BOC, Brother of CDO, Homo sapiens

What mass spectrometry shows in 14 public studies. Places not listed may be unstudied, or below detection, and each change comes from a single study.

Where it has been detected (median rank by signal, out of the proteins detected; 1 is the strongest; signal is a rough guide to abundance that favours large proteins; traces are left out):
* aqueous humor	no. 580 of 1500 (2 studies, 560 to 600)
* amniotic fluid	no. 1000 of 1800 (1 study)
* medulloblastoma	no. 5000 of 7200 (1 study)

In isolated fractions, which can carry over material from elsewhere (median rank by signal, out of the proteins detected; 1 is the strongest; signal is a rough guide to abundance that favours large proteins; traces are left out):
* blood plasma, depleted of abundant proteins	no. 400 of 1600 (2 studies, 250 to 540)

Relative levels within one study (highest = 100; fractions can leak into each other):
* HCC2157 cells 100, HCC1599 cells 91, HCC1937 cells 37, SUM185PE cells 33, down to MDA-MB-468 cells 25

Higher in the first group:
* embryoid bodies differentiated from human H9 embryonic stem cells vs human H9 embryonic stem cells | embryoid body differentiation vs undifferentiated stem cells | 2.3-fold (n=3)

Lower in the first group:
* albumin-depleted amniotic fluid from pregnant women | about 31-33 weeks vs about 26 weeks of gestation | 2.3-fold (n=7)
* high-abundance-protein-depleted serum from adult humans | COVID-19 patients vs healthy controls | 1.3-fold (n=7)
* human HFFF-TERT fibroblasts, cell-surface glycoprotein enrichment | vaccinia virus infection (18 h) vs mock | 2.1-fold (n=2)
* human HL-60 acute myeloid leukemia cells | venetoclax-azacitidine resistant subline vs parental | 3-fold (n=4)
* human induced pluripotent stem cells 201B7 vs human dermal fibroblasts HDF1388 in culture | iPSC 201B7 vs parental dermal fibroblasts | quantified only in Fibroblasts (n=3)
* human U251 glioblastoma cells under continuous temozolomide treatment | temozolomide for 3 days vs untreated | 1.7-fold (n=5)
* human U251 glioblastoma cells under continuous temozolomide treatment | temozolomide for 6 days vs untreated | 1.7-fold (n=5)
* human U251 glioblastoma cells under continuous temozolomide treatment | temozolomide for 10 days vs untreated | 2.2-fold (n=5)
* human U251 glioblastoma cells under continuous temozolomide treatment | temozolomide for 21 days vs untreated | 1.9-fold (n=5)